== Kif26b, Kinesin-like protein KIF26B in Mus musculus ==

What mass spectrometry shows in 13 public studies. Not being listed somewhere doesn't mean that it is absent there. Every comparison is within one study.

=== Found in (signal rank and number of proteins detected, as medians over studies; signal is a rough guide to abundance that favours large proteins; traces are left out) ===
frontal cortex	#2900 of 4200 (1 study)
MH22a cells	#3500 of 6300 (1 study)
cortical neurons	#4000 of 6700 (2 studies, 3000 to 5000)
tenocytes	#4200 of 6200 (1 study)
anterior presomitic mesoderm	#5200 of 7500 (1 study)
posterior presomitic mesoderm	#5100 of 7400 (1 study)
embryonic fibroblasts	#5700 of 9000 (1 study)

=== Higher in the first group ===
C2C12 mouse myotubes | T-cadherin siRNA vs control siRNA | 1.9-fold (n=4)
mouse C3H10T1/2 cells | Acly shRNA knockdown vs control | 2.9-fold (n=3)
allograft tumors of mouse melanoma cells grown in C57BL/6 mice | Ndufs4 knockout vs non-targeting control | 1.7-fold (n=4)

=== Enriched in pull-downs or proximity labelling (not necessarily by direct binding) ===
biotinylated proteins captured from hippocampal CA1 pyramidal neurons of mice | PSD95 intrabody-TurboID vs control TurboID, AppNL-G-F mice, 6 months | quantified only in APP 6m PSD95 (n=4)

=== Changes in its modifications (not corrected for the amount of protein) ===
S283 phosphorylation (Q7TNC6): cortex of 4-6 week-old mice | TrkC D240A;D242A knock-in vs wild type | 1.5-fold lower (n=4)
T881 phosphorylation (Q7TNC6): mouse 3T3-L1 adipocytes differentiated in culture | antimycin A vs untreated, both unstimulated | 4.2-fold lower (n=4)